**Arabidopsis thaliana TADA tRNA(adenine(34)) deaminase, chloroplastic**

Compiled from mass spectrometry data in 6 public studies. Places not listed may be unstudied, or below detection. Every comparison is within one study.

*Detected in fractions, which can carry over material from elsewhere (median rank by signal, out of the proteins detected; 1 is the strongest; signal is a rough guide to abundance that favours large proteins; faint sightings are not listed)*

- root, plasma membrane  rank 1100 of 4800 (1 study)

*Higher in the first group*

- nitrogen starvation vs control with nitrogen — Arabidopsis thaliana Col-0 plants — 47× (n=4)
- nitrogen starvation vs control with nitrogen, in atg5 knockout — Arabidopsis thaliana plants — 16× (n=4)
- nitrogen starvation vs control with nitrogen, in atg7 knockout — Arabidopsis thaliana plants — 1.5× (n=4)

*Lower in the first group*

- carbon starvation vs control with carbon, in atg5 knockout — Arabidopsis thaliana plants — 2.8× (n=4)
- carbon starvation vs control with carbon, in atg8 nine-gene mutant — Arabidopsis thaliana plants — 4.8× (n=4)

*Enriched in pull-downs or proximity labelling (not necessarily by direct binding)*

- SPL-GFP anti-GFP pull-down vs input — anti-GFP pull-downs from nuclear extracts of induced inflorescences of Arabidopsis thaliana pSPL:SPL-GFP pAP1:AP1-GR ap1 cal plants at 9 days after induction vs nuclear extracts of induced inflorescences of Arabidopsis thaliana pSPL:SPL-GFP pAP1:AP1-GR ap1 cal plants at 9 days after induction — 3.6× (n=4)
- CASP1-TurboID vs cytosolic TurboID — streptavidin pull-downs from roots of Arabidopsis thaliana seedlings fed biotin — 12× (n=3)
- TurboID-YFP-LTI6b pull-down vs untagged rhm1-1 background — streptavidin pull-downs from biotin-treated rhm1-1 mutant seedlings expressing TurboID-YFP-LTI6b vs streptavidin pull-downs from biotin-treated rhm1-1 mutant seedlings without TurboID construct — quantified only in LTI6b in rhm1-1 (n=3)

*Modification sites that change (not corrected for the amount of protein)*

- S853 phosphorylation (Q9S7I0): phosphate vs phosphate-starved — Arabidopsis thaliana suspension cell cultures — 2.3× higher (n=4)